== DNA-directed RNA polymerase subunit (CTHT_0009270), Chaetomium thermophilum ==

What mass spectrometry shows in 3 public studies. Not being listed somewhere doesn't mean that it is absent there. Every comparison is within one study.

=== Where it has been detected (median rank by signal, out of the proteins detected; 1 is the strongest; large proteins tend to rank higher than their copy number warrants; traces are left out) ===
* cultured cells — no. 1300 of 5000 (1 study)
* mycelium — no. 2300 of 3700 (1 study)

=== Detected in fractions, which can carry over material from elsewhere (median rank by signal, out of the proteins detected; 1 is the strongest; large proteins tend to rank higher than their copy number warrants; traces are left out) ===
* cultured cells, high-molecular-weight SEC fractions — no. 340 of 3000 (1 study)